Title: Keratin, type II cytoskeletal 8 (krt8) in Danio rerio

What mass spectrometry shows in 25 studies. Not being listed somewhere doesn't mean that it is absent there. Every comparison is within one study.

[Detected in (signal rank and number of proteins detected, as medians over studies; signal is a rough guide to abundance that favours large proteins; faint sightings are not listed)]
* PAC2 cells: rank 9 of 6400 (1 study)
* gut: rank 4 of 480 (1 study)
* testis: rank 10 of 1100 (1 study)
* endothelial cells: rank 18 of 2000 (1 study)
* liver: rank 41 of 3000 (2 studies, 13 to 69)
* larval trunk: rank 67 of 5700 (1 study)
* heart atrium: rank 40 of 830 (1 study)
* ventricle: rank 110 of 5000 (1 study)
* retina: rank 80 of 1300 (1 study)
* eye: rank 100 of 1700 (2 studies, 93 to 110)
* heart: rank 96 of 1200 (1 study)
* embryo: rank 200 of 3800 (3 studies, 8 to 2600)
* larva: rank 160 of 1300 (3 studies, 40 to 380)
* heart ventricle: rank 92 of 440 (1 study)
* sperm: rank 400 of 4700 (1 study)
* telencephalon: rank 81 of 130 (1 study)
* tectum and habenula: rank 290 of 720 (1 study)

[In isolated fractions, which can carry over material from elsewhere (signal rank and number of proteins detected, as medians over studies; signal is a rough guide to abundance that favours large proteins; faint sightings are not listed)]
* brain, myelin: rank 70 of 480 (1 study)
* heart ventricle, half-decellularized extracellular matrix: rank 86 of 370 (1 study)
* heart ventricle, decellularized extracellular matrix: rank 98 of 360 (1 study)
* skeletal muscle, mitochondria: rank 240 of 1100 (1 study)
* lens, cortex: rank 420 of 1600 (1 study)
* lens, nucleus: rank 430 of 1500 (1 study)

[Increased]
* zebrafish PAC2 embryonic cell line cultured cells | day 28 (late stationary phase) vs day 4 (early exponential phase) | 2.2-fold (n=3)
* zebrafish PAC2 embryonic cell line cultured cells | day 18 (early stationary phase) vs day 7 (mid-exponential phase) | 1.9-fold (n=3)